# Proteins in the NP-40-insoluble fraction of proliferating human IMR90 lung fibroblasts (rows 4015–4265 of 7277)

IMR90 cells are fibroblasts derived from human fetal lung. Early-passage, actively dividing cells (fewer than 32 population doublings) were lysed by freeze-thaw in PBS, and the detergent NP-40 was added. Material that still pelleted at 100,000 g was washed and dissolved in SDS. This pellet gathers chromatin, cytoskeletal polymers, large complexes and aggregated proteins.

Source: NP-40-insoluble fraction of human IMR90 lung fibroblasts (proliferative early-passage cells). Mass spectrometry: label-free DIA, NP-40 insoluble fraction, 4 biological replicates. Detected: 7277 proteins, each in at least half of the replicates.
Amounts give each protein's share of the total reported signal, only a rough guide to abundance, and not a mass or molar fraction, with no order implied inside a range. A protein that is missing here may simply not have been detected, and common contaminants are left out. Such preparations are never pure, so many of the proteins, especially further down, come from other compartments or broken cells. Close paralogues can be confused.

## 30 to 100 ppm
• Phosphatidylserine lipase ABHD16A (ABHD16A)	usual location: membrane
• Arf-GAP with coiled-coil, ANK repeat and PH domain-containing protein 2 (ACAP2)	usual location: cell membrane and endosome membrane
• A disintegrin and metalloproteinase with thrombospondin motifs 2 (ADAMTS2)	usual location: secreted and extracellular space
• Gamma-adducin (ADD3)	usual location: cytoplasm and cytoskeleton
• Aldehyde dehydrogenase family 3 member B1 (ALDH3B1)	usual location: cell membrane
• Alpha-1,3-glucosyltransferase (ALG8)
• AP-5 complex subunit sigma-1 (AP5S1)	usual location: cytoplasm and cytosol
• ADP-ribosylation factor GTPase-activating protein 2 (ARFGAP2)	usual location: cytoplasm and Golgi
• Brefeldin A-inhibited guanine nucleotide-exchange protein 1 (ARFGEF1)	usual location: cytoplasm and perinuclear region
• Brefeldin A-inhibited guanine nucleotide-exchange protein 2 (ARFGEF2)	usual location: cytoplasm and membrane
• Rho guanine nucleotide exchange factor 12 (ARHGEF12)	usual location: cytoplasm and membrane
• E3 ubiquitin-protein ligase ARIH2 (ARIH2)	usual location: nucleus and cytoplasm
• Arylsulfatase B (ARSB)	usual location: lysosome and cell surface
• Argininosuccinate synthase (ASS1)	usual location: cytoplasm and cytosol
• ATPase family AAA domain-containing protein 2 (ATAD2)	usual location: nucleus
• Copper-transporting ATPase 1 (ATP7A)	usual location: Golgi and cell membrane
• Breast cancer anti-estrogen resistance protein 1 (BCAR1)	usual location: cell junction and focal adhesion
• Bone morphogenetic protein 1 (BMP1)	usual location: Golgi and secreted
• TATA-binding protein-associated factor 172 (BTAF1)	usual location: nucleus
• BTB/POZ domain-containing protein 2 (BTBD2)	usual location: cytoplasm
• Calmodulin-regulated spectrin-associated protein 2 (CAMSAP2)	usual location: cytoplasm and cytoskeleton
• Cullin-associated NEDD8-dissociated protein 2 (CAND2)	usual location: nucleus
• Cytosolic arginine sensor for mTORC1 subunit 1 (CASTOR1)	usual location: cytoplasm and cytosol
• Cystathionine beta-synthase (CBS)	usual location: cytoplasm and nucleus
• Cell division cycle protein 20 homolog (CDC20)	usual location: cytoplasm and cytoskeleton
• CUB domain-containing protein 1 (CDCP1)	usual location: cell membrane and secreted
• Cyclin-dependent kinase 2 (CDK2)	usual location: cytoplasm and cytoskeleton
• Chromodomain Y-like protein (CDYL)	usual location: nucleus and chromosome
• Ceramide synthase 6 (CERS6)	usual location: endoplasmic reticulum
• Centrin-2 (CETN2)	usual location: cytoplasm and cytoskeleton
• Chromodomain-helicase-DNA-binding protein 1 (CHD1)	usual location: nucleus and cytoplasm
• Charged multivesicular body protein 2b (CHMP2B)	usual location: cytoplasm and cytosol
• Corepressor interacting with RBPJ 1 (CIR1)	usual location: nucleus and cytoplasm
• Collagen alpha-2(IV) chain (COL4A2)	usual location: secreted and extracellular space
• Cystatin-M (CST6)	usual location: secreted
• Carboxy-terminal domain RNA polymerase II polypeptide A small phosphatase 1 (CTDSP1)	usual location: nucleus
• Ubiquitin carboxyl-terminal hydrolase CYLD (CYLD)	usual location: cytoplasm and perinuclear region
• DDB1- and CUL4-associated factor 5 (DCAF5)
• DDB1- and CUL4-associated factor 6 (DCAF6)	usual location: nucleus
• Discoidin, CUB and LCCL domain-containing protein 2 (DCBLD2)	usual location: membrane
• DNA fragmentation factor subunit alpha (DFFA)	usual location: cytoplasm
• Diacylglycerol kinase epsilon (DGKE)	usual location: membrane and cytoplasm
• Dehydrogenase/reductase SDR family member 7B (DHRS7B)	usual location: endoplasmic reticulum
• Disco-interacting protein 2 homolog B (DIP2B)	usual location: cell projection and dendrite
• Sister chromatid cohesion protein DCC1 (DSCC1)	usual location: nucleus
• S-phase kinase-associated protein 1 (E5RI56)
• Enhancer of mRNA-decapping protein 3 (EDC3)	usual location: cytoplasm and p-body
• ER degradation-enhancing alpha-mannosidase-like protein 1 (EDEM1)	usual location: endoplasmic reticulum
• Ectoderm-neural cortex protein 1 (ENC1)	usual location: nucleus and cytoplasm
• Ectonucleotide pyrophosphatase/phosphodiesterase family member 1 (ENPP1)	usual location: cell membrane and basolateral cell membrane
• Transcription and mRNA export factor ENY2 (ENY2)	usual location: nucleus and nucleoplasm
• Ephrin type-B receptor 4 (EPHB4)	usual location: cell membrane
• RNA-binding protein EWS (EWSR1)	usual location: nucleus and cytoplasm
• FAS-associated factor 1 (FAF1)	usual location: nucleus
• E3 ubiquitin-protein ligase FANCL (FANCL)	usual location: cytoplasm and nucleus
• F-box/LRR-repeat protein 15 (FBXL15)	usual location: cytoplasm
• F-box/LRR-repeat protein 19 (FBXL19)	usual location: cytoplasm and nucleus
• F-box/LRR-repeat protein 2 (FBXL2)	usual location: membrane
• F-box/LRR-repeat protein 4 (FBXL4)	usual location: cytoplasm and nucleus
• F-box only protein 3 (FBXO3)	usual location: nucleus
• F-box only protein 30 (FBXO30)
• F-box only protein 9 (FBXO9)	usual location: cytoplasm
• Forkhead box protein K1 (FOXK1)	usual location: nucleus and cytoplasm
• Tyrosine-protein kinase Fyn (FYN)	usual location: cytoplasm and nucleus
• Guanidinoacetate N-methyltransferase (GAMT)
• Ganglioside-induced differentiation-associated protein 2 (GDAP2)
• Glucose-induced degradation protein 8 homolog (GID8)	usual location: cytoplasm and nucleus
• Prosaposin receptor GPR37 (GPR37)	usual location: cell projection and dendrite
• E3 ubiquitin-protein ligase HACE1 (HACE1)	usual location: Golgi and cytoplasm
• Methyltransferase HEMK2 (HEMK2)	usual location: nucleus
• High mobility group protein 20A (HMG20A)	usual location: nucleus
• BLOC-2 complex member HPS3 (HPS3)	usual location: cytoplasm and cytosol
• Huntingtin (HTT)	usual location: cytoplasm and nucleus
• Interferon alpha/beta receptor 2 (IFNAR2-IL10RB)
• Integrator complex subunit 14 (INTS14)	usual location: nucleus
• IQ motif and Sec7 domain ArfGEF 1 (IQSEC1)
• BTB/POZ domain-containing protein KCTD3 (KCTD3)	usual location: cell membrane
• Lysine-specific demethylase 2A (KDM2A)	usual location: nucleus and nucleoplasm
• Kinesin-like protein KIF14 (KIF14)	usual location: nucleus and cytoplasm
• Kinesin-like protein KIF2C (KIF2C)	usual location: cytoplasm and cytoskeleton
• Kelch domain-containing protein 3 (KLHDC3)	usual location: cytoplasm
• Lethal(3)malignant brain tumor-like protein 3 (L3MBTL3)	usual location: nucleus
• DISP complex protein LRCH3 (LRCH3)	usual location: cytoplasm
• Mitogen-activated protein kinase kinase kinase 7 (MAP3K7)	usual location: cytoplasm and cell membrane
• Mitogen-activated protein kinase kinase kinase kinase 4 (MAP4K4)	usual location: cytoplasm
• Germinal-center associated nuclear protein (MCM3AP)	usual location: nucleus and nuclear pore complex
• Mediator of RNA polymerase II transcription subunit 12 (MED12)	usual location: nucleus
• Ribosome assembly protein METTL17, mitochondrial (METTL17)	usual location: mitochondrion
• Mitochondrial dynamics protein MIEF1 (MIEF1)	usual location: mitochondrion
• Adenylyltransferase and sulfurtransferase MOCS3 (MOCS3)	usual location: cytoplasm and cytosol
• Mortality factor 4-like protein 2 (MORF4L2)	usual location: nucleus
• M-phase phosphoprotein 8 (MPHOSPH8)	usual location: nucleus and chromosome
• Cytochrome c oxidase subunit 3 (MT-CO3)	usual location: mitochondrion
• Microtubule cross-linking factor 1 (MTCL1)	usual location: lateral cell membrane and apical cell membrane
• Phosphatidylinositol-3-phosphate phosphatase MTMR1 (MTMR1)	usual location: cell membrane and cytoplasm
• Methionine synthase (MTR)	usual location: cytoplasm
• Mevalonate kinase (MVK)	usual location: cytoplasm and peroxisome
• Atrial natriuretic peptide receptor 2 (NPR2)	usual location: cell membrane
• 5'(3')-deoxyribonucleotidase, cytosolic type (NT5C)	usual location: cytoplasm
• NEDD8 ultimate buster 1 (NUB1)	usual location: nucleus
• Iron-sulfur cluster transfer protein NUBPL (NUBPL)	usual location: mitochondrion
• ATPase PAAT (PAAT)	usual location: cytoplasm and mitochondrion
• Protein PBDC1 (PBDC1)
• Peroxisomal membrane protein PEX16 (PEX16)	usual location: peroxisome
• E3 SUMO-protein ligase PIAS1 (PIAS1)	usual location: nucleus and pml body
• Phosphatidylinositol 5-phosphate 4-kinase type-2 gamma (PIP4K2C)	usual location: endoplasmic reticulum and cytoplasm
• Phosphatidylinositol 4-phosphate 5-kinase type-1 alpha (PIP5K1A)	usual location: cell membrane and cytoplasm
• Plakophilin-1 (PKP1)	usual location: cell junction and desmosome
• Serine/threonine-protein phosphatase 1 regulatory subunit 10 (PPP1R10)	usual location: nucleus and chromosome
• Serine/threonine-protein phosphatase 2A regulatory subunit B'' subunit alpha (PPP2R3A)
• Serine/threonine-protein phosphatase 6 regulatory subunit 2 (PPP6R2)	usual location: cytoplasm
• PR domain zinc finger protein 10 (PRDM10)	usual location: nucleus
• Prolyl endopeptidase-like (PREPL)	usual location: cytoplasm and cytosol
• DNA primase small subunit (PRIM1)
• Peroxiredoxin-like 2C (PRXL2C)
• Pentatricopeptide repeat-containing protein 2, mitochondrial (PTCD2)	usual location: mitochondrion
• Tyrosine-protein phosphatase non-receptor type 12 (PTPN12)	usual location: cytoplasm and cell junction
• Nicotinate-nucleotide pyrophosphorylase [carboxylating] (QPRT)
• Ras-related protein Rab-9A (RAB9A)	usual location: cell membrane and endoplasmic reticulum
• Rab9 effector protein with kelch motifs (RABEPK)	usual location: cytoplasm and endosome membrane
• RNA-binding protein 5 (RBM5)	usual location: nucleus
• RNA-binding protein 7 (RBM7)	usual location: nucleus and nucleoplasm
• RNA-binding motif protein, X-linked 2 (RBMX2)	usual location: nucleus
• Man(5)GlcNAc(2)-PP-dolichol translocation protein RFT1 (RFT1)	usual location: endoplasmic reticulum
• Ribosomal oxygenase 2 (RIOX2)	usual location: nucleus and nucleolus
• Regulator of microtubule dynamics protein 2 (RMDN2)	usual location: membrane and cytoplasm
• E3 ubiquitin-protein ligase RING2 (RNF2)	usual location: nucleus and cytoplasm
• Ribonuclease P protein subunit p38 (RPP38)	usual location: nucleus and nucleolus
• Pseudouridylate synthase RPUSD4, mitochondrial (RPUSD4)	usual location: mitochondrion and nucleus
• Runt-related transcription factor 1 (RUNX1)	usual location: nucleus
• Sterol regulatory element-binding protein cleavage-activating protein (SCAP)	usual location: endoplasmic reticulum and Golgi
• Scavenger receptor class F member 2 (SCARF2)	usual location: membrane
• Septin-7 (SEPTIN7)	usual location: cytoplasm and chromosome
• Serpin B6 (SERPINB6)	usual location: cytoplasm
• Epsilon-sarcoglycan (SGCE)	usual location: cell membrane and sarcolemma
• Reduced folate transporter (SLC19A1)	usual location: cell membrane and apical cell membrane
• Solute carrier family 23 member 2 (SLC23A2)	usual location: cell membrane
• Solute carrier family 52, riboflavin transporter, member 2 (SLC52A2)	usual location: cell membrane
• Sodium/myo-inositol cotransporter (SLC5A3)	usual location: apical cell membrane and basolateral cell membrane
• SWI/SNF-related matrix-associated actin-dependent regulator of chromatin subfamily A member 2 (SMARCA2)	usual location: nucleus
• Protein SPT2 homolog (SPTY2D1)	usual location: nucleus and nucleolus
• Splicing regulatory glutamine/lysine-rich protein 1 (SREK1)	usual location: nucleus
• Sushi repeat-containing protein SRPX (SRPX)	usual location: cell surface
• Stathmin (STMN1)	usual location: cytoplasm and cytoskeleton
• Syntaxin-binding protein 5 (STXBP5)	usual location: cytoplasm and cell membrane
• Transcription factor A, mitochondrial (TFAM)	usual location: mitochondrion
• tRNA (32-2'-O)-methyltransferase regulator THADA (THADA)
• Torsin-1B (TOR1B)	usual location: endoplasmic reticulum and nucleus
• Quinone oxidoreductase PIG3 (TP53I3)
• Terminal uridylyltransferase 7 (TUT7)	usual location: cytoplasm
• S-adenosyl-L-methionine-dependent tRNA 4-demethylwyosine synthase TYW1 (TYW1)
• Ubiquinol-cytochrome c reductase complex assembly factor 1 (UQCC1)	usual location: mitochondrion and cytoplasmic vesicle
• Unconventional prefoldin RPB5 interactor 1 (URI1)	usual location: nucleus and cytoplasm
• Vang-like protein 1 (VANGL1)	usual location: cell membrane
• Serine/threonine-protein kinase WNK1 (WNK1)	usual location: cytoplasm and nucleus
• WD repeat and SOCS box-containing protein 2 (WSB2)
• YTH domain-containing family protein 3 (YTHDF3)	usual location: cytoplasm and cytosol
• rRNA N(6)-adenosine-methyltransferase ZCCHC4 (ZCCHC4)	usual location: nucleus and nucleolus
• mRNA decay activator protein ZFP36L2 (ZFP36L2)	usual location: nucleus and cytoplasm
• Zinc finger MYM-type protein 4 (ZMYM4)
• MYND-type zinc finger-containing chromatin reader ZMYND8 (ZMYND8)	usual location: nucleus and chromosome

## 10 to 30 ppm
• Actin-binding LIM protein 1 (ABLIM1)	usual location: cytoplasm and cytoskeleton
• tRNA (carboxymethyluridine(34)-5-O)-methyltransferase ALKBH8 (ALKBH8)	usual location: cytoplasm and nucleus
• Ankyrin repeat domain-containing protein 39 (ANKRD39)
• Anoctamin-6 (ANO6)	usual location: cell membrane
• Rho GTPase-activating protein 21 (ARHGAP21)
• Rho guanine nucleotide exchange factor 10 (ARHGEF10)
• BAR/IMD domain-containing adapter protein 2 (BAIAP2)	usual location: cytoplasm and membrane
• BEN domain-containing protein 3 (BEND3)	usual location: nucleus and nucleolus
• BMP-2-inducible protein kinase (BMP2K)	usual location: nucleus
• Calcium homeostasis modulator protein 5 (CALHM5)	usual location: membrane
• Chromobox protein homolog 6 (CBX6)	usual location: nucleus and chromosome
• Thyroid transcription factor 1-associated protein 26 (CCDC59)	usual location: nucleus
• Coiled-coil domain-containing protein 6 (CCDC6)	usual location: cytoplasm and cytoskeleton
• Coiled-coil domain-containing protein 80 (CCDC80)	usual location: secreted and extracellular space
• Inactive glycosyltransferase 25 family member 3 (CERCAM)	usual location: endoplasmic reticulum
• MICOS complex subunit MIC25 (CHCHD6)	usual location: mitochondrion
• Chondroitin sulfate synthase 1 (CHSY1)	usual location: Golgi and secreted
• Coilin (COIL)	usual location: nucleus and cajal body
• Coenzyme Q-binding protein COQ10 homolog B, mitochondrial (COQ10B)	usual location: mitochondrion
• CTD small phosphatase-like protein 2 (CTDSPL2)
• Diablo IAP-binding mitochondrial protein (DIABLO)	usual location: mitochondrion and cytoplasm
• Dermatan-sulfate epimerase (DSE)	usual location: endoplasmic reticulum and Golgi
• ER degradation-enhancing alpha-mannosidase-like protein 2 (EDEM2)	usual location: endoplasmic reticulum
• Peroxisomal bifunctional enzyme (EHHADH)	usual location: peroxisome
• Band 4.1-like protein 5 (EPB41L5)	usual location: cytoplasm and cell junction
• Exonuclease 3'-5' domain-containing protein 2 (EXD2)	usual location: mitochondrion and nucleus
• Protein FAM200C (FAM200C)
• F-box/LRR-repeat protein 8 (FBXL8)
• Formin-like protein 3 (FMNL3)	usual location: cytoplasm and cell membrane
• Polypeptide N-acetylgalactosaminyltransferase 1 (GALNT1)	usual location: Golgi and secreted
• ADP-ribosylation factor-binding protein GGA2 (GGA2)	usual location: Golgi and endosome membrane
• Beta-galactosidase (GLB1)	usual location: lysosome and cytoplasm
• Gasdermin-A (GSDMA)	usual location: cytoplasm and perinuclear region
• Heterogeneous nuclear ribonucleoprotein U-like protein 2 (HNRNPUL2)	usual location: nucleus
• Heat shock 70 kDa protein 13 (HSPA13)	usual location: microsome and endoplasmic reticulum
• Isoamyl acetate-hydrolyzing esterase 1 homolog (IAH1)
• Interferon-induced protein with tetratricopeptide repeats 5 (IFIT5)	usual location: cell projection and ruffle membrane
• Integrator complex subunit 6 (INTS6)	usual location: nucleus and chromosome
• Influenza virus NS1A-binding protein (IVNS1ABP)	usual location: cytoplasm and cytoskeleton
• Histone acetyltransferase KAT5 (KAT5)	usual location: nucleus and chromosome
• DNA/RNA-binding protein KIN17 (KIN)	usual location: nucleus and cytoplasm
• Kelch-like protein 7 (KLHL7)	usual location: nucleus and cytoplasm
• Leucine-zipper-like transcriptional regulator 1 (LZTR1)	usual location: endomembrane system and recycling endosome
• Microtubule-associated protein RP/EB family member 3 (MAPRE3)	usual location: cytoplasm and cytoskeleton
• Methylcrotonoyl-CoA carboxylase subunit alpha, mitochondrial (MCCC1)	usual location: mitochondrion
• Mediator of DNA damage checkpoint protein 1 (MDC1)	usual location: nucleus and chromosome
• Malate dehydrogenase, cytoplasmic (MDH1)	usual location: cytoplasm and cytosol
• Alpha-1,6-mannosylglycoprotein 6-beta-N-acetylglucosaminyltransferase A (MGAT5)	usual location: Golgi and secreted
• GATOR2 complex protein MIOS (MIOS)	usual location: lysosome
• Proliferation marker protein Ki-67 (MKI67)	usual location: chromosome and nucleus
• Protein ENL (MLLT1)	usual location: nucleus
• rRNA methyltransferase 1, mitochondrial (MRM1)	usual location: mitochondrion
• Large ribosomal subunit protein uL30m (MRPL30)	usual location: mitochondrion
• Condensin-2 complex subunit D3 (NCAPD3)	usual location: nucleus
• Nuclear receptor corepressor 1 (NCOR1)	usual location: nucleus
• Nuclear receptor corepressor 2 (NCOR2)	usual location: nucleus
• Protein NEDD1 (NEDD1)	usual location: cytoplasm and cytoskeleton
• Cytosolic 5'-nucleotidase 3A (NT5C3A)	usual location: cytoplasm and endoplasmic reticulum
• Obg-like ATPase 1 (OLA1)	usual location: cytoplasm and nucleus
• Protein OS-9 (OS9)	usual location: endoplasmic reticulum
• Protein mono-ADP-ribosyltransferase PARP14 (PARP14)	usual location: nucleus and cytoplasm
• Protein PAXX (PAXX)	usual location: nucleus and chromosome
• GPI-anchor transamidase (PIGK)	usual location: endoplasmic reticulum
• Phosphatidylserine decarboxylase proenzyme, mitochondrial (PISD)	usual location: mitochondrion and cytoplasm
• 1-phosphatidylinositol 4,5-bisphosphate phosphodiesterase delta-3 (PLCD3)	usual location: membrane and cytoplasm
• Patatin-like phospholipase domain-containing protein 4 (PNPLA4)	usual location: mitochondrion
• Protein phosphatase 1A (PPM1A)	usual location: nucleus and cytoplasm
• Phosphatidylserine synthase 2 (PTDSS2)	usual location: endoplasmic reticulum
• Rab11 family-interacting protein 2 (RAB11FIP2)	usual location: cell projection and phagocytic cup
• RNA-binding protein 12 (RBM12)	usual location: nucleus
• Rho-associated protein kinase 1 (ROCK1)	usual location: cytoplasm and cytoskeleton
• RNA polymerase II-associated protein 1 (RPAP1)	usual location: nucleus
• Myotubularin-related protein 13 (SBF2)	usual location: cytoplasm and perinuclear region
• Serpin B8 (SERPINB8)	usual location: cytoplasm
• Nonsense-mediated mRNA decay factor SMG5 (SMG5)	usual location: cytoplasm and nucleus
• Signal peptidase complex subunit 1 (SPCS1)
• Signal transducer and activator of transcription 6 (STAT6)	usual location: cytoplasm and nucleus
• STING ER exit protein (STEEP1)	usual location: cytoplasm and endoplasmic reticulum
• Syntaxin-17 (STX17)	usual location: endoplasmic reticulum and smooth endoplasmic reticulum membrane
• Synaptic vesicle glycoprotein 2A (SV2A)	usual location: presynapse and cytoplasmic vesicle
• Transaldolase (TALDO1)	usual location: nucleus and cytoplasm
• Tudor domain-containing protein 7 (TDRD7)	usual location: cytoplasm
• Mitochondrial import inner membrane translocase subunit Tim13 (TIMM13)	usual location: mitochondrion
• TLC domain-containing protein 3A (TLCD3A)	usual location: cell membrane
• Transmembrane BAX inhibitor motif containing 1 (TMBIM1)
• Transmembrane protein 131 (TMEM131)	usual location: membrane
• E3 ubiquitin-protein ligase TRIM11 (TRIM11)	usual location: cytoplasm and nucleus
• E3 ubiquitin-protein ligase TRIM47 (TRIM47)	usual location: cytoplasm and nucleus
• Ubiquitin carboxyl-terminal hydrolase 40 (USP40)
• YLP motif-containing protein 1 (YLPM1)	usual location: nucleus